# Negative-mode lipid profile of the canine melanoma-derived cell line CML10C2 (rows 1–144 of 289)

CML10C2 is an established canine tumour cell line, one of many screened for their response to drugs that trigger ferroptosis, an iron-dependent death caused by oxidation of polyunsaturated membrane lipids. Untreated cultured cells were extracted with an MTBE-based liquid-liquid method and analysed by LC-MS in negative ion mode.

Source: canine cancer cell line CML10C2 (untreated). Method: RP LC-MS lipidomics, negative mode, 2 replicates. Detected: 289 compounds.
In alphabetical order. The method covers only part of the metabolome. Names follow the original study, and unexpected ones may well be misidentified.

Arachidonic acid; CL 16:0_16:1_16:1_22:6 (tentative); CL 16:1_16:1_16:1_18:1 (tentative); CL 16:1_16:1_18:1_18:1; CL 16:1_16:1_18:1_18:2; CL 16:1_16:1_18:1_20:4 (tentative); CL 16:1_16:1_18:1_22:4 (tentative); CL 16:1_18:1_18:1_18:1.
CL 16:1_18:1_18:1_18:2; CL 16:1_18:1_18:2_18:2; CL 16:1_18:1_18:2_20:4; CL 18:1_18:1_18:1_18:1; CL 18:1_18:1_18:1_18:2; CL 18:1_18:1_18:2_18:2; CL 18:1_18:2_18:2_18:2; CL 18:1_18:2_18:2_20:4.
DHA; Eicosatrienoic acid; Eicosenoic acid: seen in 1 of 2; EPA; FA 18:1; FA 18:2: seen in 1 of 2; FA 20:2; FA 22:4.
LPC 16:0; LPC 16:1; LPC 18:0; LPC 18:1; LPC O-16:0; LPE 16:0; LPE 16:1; LPE 18:0.
LPE 18:1; LPE 20:2; LPE 20:4; LPE O-18:1; LPE P-16:0; LPE P-20:0; LPG 18:1; LPG 22:6.
LPI 18:0; LPI 18:1; LPI 20:3; LPI 20:4; LPS 18:1; Palmitic acid; PC 14:0_14:0; PC 14:0_16:0.
PC 14:0_16:1; PC 14:1_20:4; PC 15:0_16:0; PC 15:0_16:1; PC 15:1_16:1; PC 15:1_18:2; PC 16:0_16:0; PC 16:0_16:1.
PC 16:0_17:1; PC 16:0_18:0; PC 16:0_18:1; PC 16:0_18:3; PC 16:0_20:0; PC 16:0_20:3; PC 16:0_20:4; PC 16:0_20:5.
PC 16:0_22:1; PC 16:0_22:6; PC 16:0_24:1; PC 16:1_16:1; PC 16:1_17:1; PC 16:1_18:1; PC 16:1_18:2; PC 16:1_18:3.
PC 16:1_20:4; PC 16:1_20:5; PC 16:1_22:6; PC 17:1_18:1; PC 17:1_20:2; PC 17:1_20:4: seen in 1 of 2; PC 18:0_18:1; PC 18:0_18:3.
PC 18:0_18:4; PC 18:0_20:4; PC 18:0_20:5; PC 18:0_22:3; PC 18:0_22:4; PC 18:0_22:5; PC 18:0_22:6; PC 18:1_18:1.
PC 18:1_18:2; PC 18:1_19:0; PC 18:1_19:1; PC 18:1_20:1; PC 18:1_20:2; PC 18:1_20:4; PC 18:1_20:5; PC 18:1_22:1.
PC 18:1_22:2; PC 18:1_22:4; PC 18:1_22:5; PC 18:1_22:6; PC 18:1_24:0; PC 18:1_24:1; PC 18:1_24:2; PC 19:0_20:2.
PC 20:1_20:3; PC 20:3_20:4; PC 20:4_20:4; PC O-16:0/14:0; PC O-16:0/16:0; PC O-16:0/16:1; PC O-16:0/20:4; PC O-16:0/22:1.
PC O-16:1/18:1; PC O-18:0/16:0; PC O-18:0/18:1; PC O-18:0/20:4; PC O-18:0/22:1; PC O-18:1/16:0; PC O-18:1/16:1; PC O-18:1/20:4.
PC O-20:0/16:0; PC O-22:0/16:0: seen in 1 of 2; PC P-16:0/16:0; PC P-16:0/20:4; PC P-16:1/18:1; PC P-16:1/20:4; PC P-16:1/22:4; PC P-18:1/20:4.
PE 14:0_16:0; PE 14:0_16:1; PE 14:0_20:4; PE 16:0/16:0; PE 16:0_16:1; PE 16:0_17:1; PE 16:0_18:0; PE 16:0_18:1.
PE 16:0_18:3; PE 16:0_20:3; PE 16:0_20:4; PE 16:0_20:5; PE 16:0_22:6; PE 16:1_16:1; PE 16:1_17:1; PE 16:1_18:1.

Detected classes include cardiolipins, PC, PE, PI, PS and PG with their lyso forms, and free fatty acids such as arachidonic acid, EPA and DHA. Plasmalogen PE species carrying 20:4 and 22:6 chains are well represented; these ether lipids are often discussed as substrates for peroxidation during ferroptosis.